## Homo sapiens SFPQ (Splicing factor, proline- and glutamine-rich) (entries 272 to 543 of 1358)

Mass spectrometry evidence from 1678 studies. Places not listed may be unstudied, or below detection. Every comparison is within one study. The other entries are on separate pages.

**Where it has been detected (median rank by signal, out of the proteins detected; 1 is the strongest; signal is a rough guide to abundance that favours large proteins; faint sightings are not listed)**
- U2OS cells | #140 of 4800 (20 studies, middle half 110 to 230)
- NCI-H1568 cells | #170 of 7200 (1 study)
- MFM223 and MDA-MB-231 cells | #170 of 6900 (1 study)
- trophectoderm-like cells | #190 of 8600 (1 study)
- SK-N-SH cells (Homo sapiens with West Nile virus) | #120 of 3200 (1 study)
- A549-hACE2 cells (Homo sapiens with Severe acute respiratory syndrome coronavirus 2) | #170 of 6700 (1 study)
- DLD-1 cells | #130 of 3800 (9 studies, middle half 110 to 180)
- HFFF2 cells | #170 of 6700 (1 study)
- epidermal keratinocytes | #110 of 2900 (3 studies, 79 to 260)
- NCI-H23 cells | #150 of 5400 (2 studies, 120 to 180)
- BJ-5ta cells | #170 of 6400 (1 study)
- MEG-01 cells | #180 of 7300 (2 studies, 110 to 250)
- SK-HEP-1 cells | #120 of 3600 (1 study)
- NB4 cells | #150 of 4900 (2 studies, 130 to 160)
- A549-hACE2 cells | #170 of 6700 (1 study)
- Calu-3 cells (Homo sapiens with Severe acute respiratory syndrome coronavirus 2) | #180 of 7400 (4 studies, 81 to 530)
- mesangial cells | #170 of 6800 (1 study)
- hematopoietic stem cells | #120 of 3500 (1 study)
- OECM-1 cells | #170 of 6700 (1 study)
- KM12 cells | #160 of 5500 (2 studies, 140 to 170)
- HPNE cells | #150 of 4900 (1 study)
- HT-29 cells | #180 of 7100 (6 studies, 75 to 280)
- HT-1080 cells | #150 of 5000 (5 studies, 89 to 320)
- olfactory neuroepithelial cells | #120 of 2900 (1 study)
- HMy2.C1R cells | #190 of 7700 (1 study)
- K562 cells | #160 of 5900 (24 studies, middle half 110 to 240)
- THP-1 cells | #140 of 4400 (19 studies, middle half 84 to 180)
- colon organoids | #120 of 3300 (3 studies, 85 to 220)
- T2 cells | #150 of 4700 (1 study)
- PC-3 and PC-3M cells | #110 of 2600 (1 study)
- A549 cells (Homo sapiens with Influenza B virus) | #160 of 5300 (1 study)
- C1R cells | #100 of 2200 (1 study)
- fibroblasts (Homo sapiens with Human betaherpesvirus 5) | #180 of 6900 (1 study)
- iPSC-derived myoblasts | #160 of 5700 (1 study)
- BT-549 cells | #170 of 5900 (4 studies, 88 to 180)
- Jurkat cells | #140 of 4400 (19 studies, middle half 100 to 200)
- iPSC-derived midbrain progenitor cells | #180 of 6700 (1 study)
- HCT116 cells | #160 of 5100 (34 studies, middle half 110 to 250)
- ECRF24 cells | #130 of 3300 (1 study)
- dentate gyrus | #150 of 4900 (1 study)
- HFF-1 cells (Homo sapiens with Human betaherpesvirus 5) | #160 of 5100 (1 study)
- BeWo b30 cells | #140 of 4000 (1 study)
- testis | #140 of 3900 (2 studies)
- pancreatic duct-like organoids | #160 of 5200 (2 studies, 100 to 220)
- RPMI-8226 cells | #160 of 4900 (3 studies, 80 to 200)
- RPTEC/TERT1 cells | #130 of 3300 (2 studies, 97 to 160)
- lung adenocarcinoma cells | #170 of 5600 (3 studies, 120 to 170)
- iPSC-derived neurons | #180 of 6800 (6 studies, 51 to 310)
- HFFF-TERT fibroblasts (Homo sapiens with Human betaherpesvirus 5) | #190 of 7000 (2 studies, 130 to 240)
- LUHMES cells | #160 of 4700 (2 studies, 120 to 190)
- CD8+ T cells | #110 of 2400 (4 studies, 92 to 420)
- MIA PaCa-2 cells | #160 of 5000 (12 studies, middle half 130 to 180)
- ACHN cells | #130 of 3400 (1 study)
- hippocampal graft (Homo sapiens with Mus musculus) | #200 of 7600 (1 study)
- melanoma | #200 of 7300 (3 studies, 170 to 1200)
- Ishikawa cells | #170 of 5400 (2 studies, 110 to 220)
- A-498 cells | #170 of 5300 (2 studies, 160 to 180)
- Caco-2 cells (Homo sapiens with Severe acute respiratory syndrome coronavirus 2) | #160 of 5100 (4 studies, 82 to 240)
- SNU-C5 cells (Homo sapiens with Escherichia coli) | #220 of 9100 (1 study)
- podocytes | #120 of 2700 (2 studies)
- CD3+ T cells | #130 of 3100 (1 study)
- kidney tubules | #160 of 5000 (1 study)
- N/TERT keratinocytes | #160 of 4700 (1 study)
- NB1 cells | #210 of 8300 (2 studies, 190 to 230)
- SK-MEL-147 cells | #210 of 8000 (1 study)
- HepG2 cells | #180 of 5700 (22 studies, middle half 130 to 260)
- IGROV1 cells | #170 of 5200 (1 study)
- SNU-C5 cells | #210 of 8000 (1 study)
- MM.1S cells | #180 of 5600 (8 studies, middle half 140 to 280)
- glioma stem cells | #200 of 7000 (3 studies, 90 to 220)
- bone marrow stromal stem cells | #140 of 3700 (1 study)
- ACH-3P cells | #120 of 2600 (1 study)
- fibroblasts | #180 of 5700 (6 studies, 42 to 340)
- diffuse intrinsic pontine glioma cells | #120 of 2600 (1 study)
- iPSC-derived dopaminergic neurons | #220 of 8800 (1 study)
- hCMEC/D3 cells | #180 of 5500 (2 studies, 100 to 250)
- H292 cells | #98 of 1700 (1 study)
- HBEC3-KT cells | #160 of 4600 (1 study)
- PC-3 cells | #180 of 5800 (10 studies, middle half 160 to 340)
- AC16 cells | #190 of 6500 (2 studies, 130 to 260)
- Panc-1 cells | #180 of 5300 (9 studies, middle half 140 to 220)
- breast tumor | #140 of 3200 (9 studies, middle half 120 to 160)
- endometrium | #150 of 4000 (1 study)
- Huh7 xenograft tumor (Homo sapiens with Mus musculus) | #160 of 4400 (1 study)
- Capan-2 cells | #120 of 2400 (3 studies, 100 to 140)
- MCF7 and T47D cells | #210 of 7400 (1 study)
- SUIT-2 cells | #120 of 2300 (2 studies, 110 to 120)
- OE19 cells | #140 of 3200 (1 study)
- valve interstitial cells | #210 of 7600 (1 study)
- T cells | #150 of 3700 (7 studies, 97 to 1200)
- placental villi (Homo sapiens with Zika virus) | #140 of 3200 (1 study)
- MCF7 cells | #160 of 4100 (38 studies, middle half 120 to 210)
- transplanted colon organoids | #170 of 4700 (1 study)
- skin-derived mast cells | #160 of 4100 (1 study)
- WPMY-1 cells | #140 of 3100 (1 study)
- cervical squamous cell carcinoma cells | #200 of 6300 (1 study)
- U251 cells | #180 of 5400 (3 studies, 180 to 200)
- hTERT-BJ-5ta fibroblasts | #120 of 2300 (1 study)
- ovarian carcinoma | #170 of 4400 (1 study)
- KM12SM cells | #210 of 6700 (1 study)
- NCI-H838 cells | #140 of 3100 (1 study)
- HUVEC | #200 of 6000 (7 studies, 170 to 380)
- 92-1 cells | #140 of 2900 (1 study)
- MNT-1 cells | #190 of 5800 (2 studies, 160 to 230)
- H1975 cells | #140 of 3000 (1 study)
- SK-MEL-2 cells | #210 of 6600 (1 study)
- H4 cells | #180 of 5100 (1 study)
- SEM cells | #230 of 8100 (1 study)
- metastatic pancreatic ductal adenocarcinoma tumor | #220 of 7000 (1 study)
- OKF6/TERT1 cells | #170 of 4100 (1 study)
- iPSC-derived cardiomyocytes | #180 of 4600 (8 studies, middle half 88 to 280)
- astrocytes | #160 of 4000 (3 studies, 150 to 290)
- TIG-3 cells | #210 of 6700 (1 study)
- dermal lymphatic endothelial cells | #180 of 4600 (1 study)
- osteoblasts | #220 of 7100 (1 study)
- imBMEP-A cells | #150 of 3500 (1 study)
- pluripotent stem cells | #200 of 5600 (1 study)
- H441 cells | #230 of 7600 (3 studies, 100 to 260)
- OVCAR-8 cells | #200 of 6000 (3 studies, 110 to 470)
- MelJuSo cells | #190 of 5000 (2 studies, 55 to 320)
- skin tumor | #160 of 3500 (2 studies, 140 to 180)
- KGN cells | #170 of 4100 (3 studies, 150 to 440)
- A549-ACE2 cells (Homo sapiens with Severe acute respiratory syndrome-related coronavirus) | #200 of 5700 (1 study)
- A549 cells | #210 of 6200 (31 studies, middle half 130 to 260)
- HSC-6 cells | #150 of 3200 (1 study)
- placental villi | #150 of 3200 (1 study)
- endothelial cells | #140 of 2700 (2 studies, 100 to 170)
- GAMG cells | #220 of 7000 (2 studies, 170 to 280)
- striatum | #78 of 840 (1 study)
- BT-474 cells | #210 of 5800 (4 studies, 64 to 550)
- THP-1 cells (Homo sapiens with Mycobacterium marinum) | #150 of 3100 (1 study)
- midbrain organoids | #180 of 4400 (2 studies, 90 to 270)
- KM12C cells | #220 of 6800 (1 study)
- NCI-H1650 cells | #160 of 3300 (1 study)
- HLE-B3 cells | #190 of 4600 (1 study)
- HPDE cells | #140 of 2500 (1 study)
- UM-UC-3 cells | #180 of 4100 (2 studies, 75 to 280)
- fibroblasts (Homo sapiens with human cytomegalovirus) | #220 of 6600 (1 study)
- NCI-H1975 cells | #200 of 5500 (2 studies, 170 to 240)
- lung tumor | #190 of 4700 (5 studies, 130 to 550)
- QBI-293 cells | #230 of 7000 (1 study)
- H1944 cells | #140 of 2700 (1 study)
- low-density neutrophils | #160 of 3200 (1 study)
- neuroepithelial stem cells | #160 of 3200 (1 study)
- nasal epithelium ALI culture (Homo sapiens with Severe acute respiratory syndrome coronavirus 2) | #180 of 4300 (1 study)
- nasal epithelium ALI culture | #180 of 4300 (1 study)
- MOLM-13 cells | #190 of 4800 (4 studies, 110 to 250)
- MDA-MB-231 cells | #180 of 4100 (40 studies, middle half 120 to 230)
- SK-N-BE(2)-C cells | #190 of 4700 (1 study)
- HFFF-TERT fibroblasts | #230 of 6900 (2 studies, 130 to 330)
- monocytes | #150 of 2900 (4 studies, 67 to 260)
- aortic smooth muscle cells | #200 of 5300 (1 study)
- MV4-11 cells | #230 of 6300 (6 studies, 91 to 460)
- HCCLM3 cells | #220 of 5800 (1 study)
- NIH:OVCAR-3 cells | #200 of 4900 (1 study)
- cardiac organoids | #210 of 5200 (2 studies, 170 to 240)
- Caki-2 cells | #130 of 2100 (2 studies, 120 to 140)
- brain microvascular endothelial cells | #200 of 4900 (5 studies, 190 to 280)
- HaCaT cells | #140 of 2300 (10 studies, middle half 110 to 150)
- A431 cells | #230 of 6200 (4 studies, 190 to 340)
- ChiPS4 cells | #180 of 3900 (1 study)
- RPE1 cells | #160 of 3000 (6 studies, 140 to 260)
- bone marrow plasma cells | #200 of 4900 (2 studies, 130 to 280)
- HL-60 cells | #200 of 4600 (6 studies, 160 to 340)
- granulosa cells | #180 of 4000 (4 studies, 160 to 200)
- AML cells | #220 of 6000 (3 studies, 140 to 240)
- SK-MEL-239 cells | #200 of 4700 (1 study)
- Huh-7 Lunet cells | #150 of 2700 (1 study)
- OCI cells | #160 of 2900 (1 study)
- HCC827 cells | #200 of 4500 (2 studies, 170 to 220)
- iPSC-derived astrocytes | #240 of 6800 (3 studies, 61 to 810)
- ES-2 cells | #210 of 4800 (1 study)
- peripheral blood mononuclear cells | #230 of 5900 (5 studies, 96 to 620)
- A549 cells (Homo sapiens with Simian adenovirus Y25 with Severe acute respiratory syndrome coronavirus 2) | #240 of 6400 (1 study)
- colon cancer cells | #230 of 6100 (1 study)
- MUTZ-3 cells | #190 of 4200 (1 study)
- bone marrow mesenchymal stem cells | #190 of 4000 (3 studies, 100 to 1100)
- intermediate monocytes | #190 of 4100 (1 study)
- BT12 cells | #150 of 2400 (1 study)
- UPMM3 cells | #170 of 3200 (1 study)
- LN-18 cells | #140 of 2300 (1 study)
- HFFF-TERT fibroblasts (Homo sapiens with Vaccinia virus) | #250 of 6900 (2 studies, 130 to 370)
- brain endothelial cells | #280 of 8500 (1 study)
- MDA-MB-436 cells | #120 of 1600 (1 study)
- ARPE-19 cells | #250 of 6600 (2 studies, 160 to 340)
- SW1990 cells | #260 of 7000 (1 study)
- RC-K8 cells | #270 of 7800 (1 study)
- epithelial cells | #170 of 2900 (1 study)
- glioblastoma | #180 of 3400 (8 studies, middle half 130 to 280)
- ascending colon | #150 of 2300 (1 study)
- NCI-H2030 cells | #230 of 5600 (2 studies, 86 to 380)
- A549 cells (Homo sapiens with Severe acute respiratory syndrome coronavirus 2) | #200 of 4100 (4 studies, 150 to 220)
- CHLA-266 cells | #160 of 2700 (1 study)
- KURAMOCHI cells | #220 of 5100 (1 study)
- 143B cells | #210 of 4500 (1 study)
- HPAF-II cells | #160 of 2700 (3 studies, 160 to 180)
- oral squamous cell carcinoma tissue | #130 of 1700 (1 study)
- OVSAHO cells | #220 of 5000 (1 study)
- Kasumi-1 cells | #210 of 4500 (3 studies, 110 to 420)
- Caki-1 cells | #150 of 2200 (3 studies, 120 to 270)
- metastatic tumor | #150 of 2100 (1 study)
- amniotic fluid cells | #170 of 2700 (1 study)
- lentoid bodies | #300 of 8700 (1 study)
- outer foreskin | #79 of 600 (1 study)
- kidney endothelial cells | #300 of 8500 (1 study)
- H4 neuroglioma cells | #190 of 3500 (1 study)
- pheochromocytoma cells | #200 of 3600 (1 study)
- MO3.13 cells | #140 of 1800 (4 studies, 69 to 360)
- hepatic stellate cells | #260 of 6400 (1 study)
- kidney tubular epithelial cells | #310 of 9200 (1 study)
- HCT-15 cells | #250 of 5900 (2 studies, 220 to 280)
- DU145 cells | #260 of 6200 (2 studies, 170 to 350)
- mobilized peripheral blood CD34+ cells | #300 of 8300 (1 study)
- UPMM2 cells | #180 of 3000 (1 study)
- lung endothelial cells | #300 of 8500 (1 study)
- MCF10A cells | #190 of 3400 (11 studies, middle half 160 to 230)
- oral squamous cell carcinoma | #220 of 4600 (1 study)
- OCI-AML2 cells | #240 of 5200 (2 studies, 120 to 360)
- T47D cells | #220 of 4300 (8 studies, middle half 160 to 290)
- pancreatic β-like cell spheroids | #160 of 2400 (1 study)
- BT-20 cells | #260 of 6000 (2 studies, 180 to 340)
- teratoma | #200 of 3400 (1 study)
- H226 cells | #190 of 3100 (1 study)
- AGS cells | #240 of 5300 (3 studies, 160 to 260)
- JSQ-3 cells | #190 of 3300 (1 study)
- adipose-derived stem cells | #190 of 3100 (1 study)
- hTERT RPE-1 cells | #290 of 7100 (3 studies, 240 to 590)
- inner foreskin | #82 of 580 (1 study)
- RERF-LC-KJ cells | #200 of 3300 (1 study)
- EA.hy926 cells | #300 of 7900 (2 studies, 110 to 500)
- U-87 MG cells | #250 of 5200 (4 studies, 200 to 350)
- EBC-1 cells | #240 of 5000 (2 studies, 180 to 310)
- HFF-1 cells | #240 of 4700 (4 studies, 140 to 300)
- dermal microvascular endothelial cells | #280 of 6700 (2 studies, 110 to 450)
- small airway | #180 of 2600 (1 study)
- bronchial epithelial cells (Homo sapiens with Severe acute respiratory syndrome coronavirus 2) | #260 of 5400 (1 study)
- umbilical vein endothelial cells | #220 of 4100 (6 studies, 130 to 450)
- HPAC cells | #170 of 2400 (3 studies, 110 to 200)
- exocrine pancreas parenchyma | #170 of 2500 (1 study)
- craniopharyngioma | #210 of 3600 (1 study)
- Hs 766T cells | #170 of 2400 (2 studies, 140 to 200)
- high-grade glioma | #210 of 3500 (2 studies, 78 to 340)
- honeycomb cyst airway | #210 of 3500 (1 study)
- iPSC-derived cardiomyocyte differentiation culture | #230 of 4400 (1 study)
- A673 cells | #270 of 5900 (2 studies, 120 to 430)
- induced hepatocytes | #270 of 5900 (1 study)
- thyroid gland | #230 of 4000 (3 studies, 200 to 230)
- liver metastasis | #300 of 7000 (1 study)
- DAOY cells | #280 of 5900 (2 studies, 24 to 530)
- monocytes (Homo sapiens with Zika virus) | #190 of 2800 (1 study)
- bone marrow | #220 of 3800 (2 studies, 190 to 260)
- bronchial epithelial cells (Homo sapiens with Severe acute respiratory syndrome-related coronavirus) | #270 of 5400 (1 study)
- pancreatic islets | #250 of 4700 (3 studies, 130 to 320)
- LN-229 cells | #160 of 2000 (2 studies, 100 to 220)
- triple-negative breast cancer cells | #170 of 2300 (1 study)
- differentiated neurons | #210 of 3200 (1 study)
- prostate tumor xenograft | #140 of 1500 (1 study)
- Huh1 cells | #280 of 5900 (2 studies)
- dental pulp stem cells | #240 of 4400 (1 study)
- HFF-1 cells (Homo sapiens with Monkeypox virus) | #200 of 3000 (1 study)
- OE33 cells | #250 of 4600 (2 studies, 100 to 400)
- limbal epithelial stem cells | #240 of 4100 (1 study)
- SiHa cells (Homo sapiens with Human papillomavirus type 16) | #230 of 3900 (1 study)
- colon | #220 of 3500 (10 studies, middle half 180 to 430)
- stem cell-derived cerebral organoids | #280 of 5600 (1 study)
- mesenchymal stem cells | #260 of 4800 (4 studies, 180 to 430)
- LPS141 cells | #310 of 6600 (1 study)
- OMM2.5 cells | #220 of 3400 (1 study)
- liver endothelial cells | #350 of 8400 (1 study)
- iPS cells | #220 of 3400 (5 studies, 85 to 260)
- cardiac endothelial cells | #350 of 8400 (1 study)
- endothelial colony forming cells | #350 of 8300 (1 study)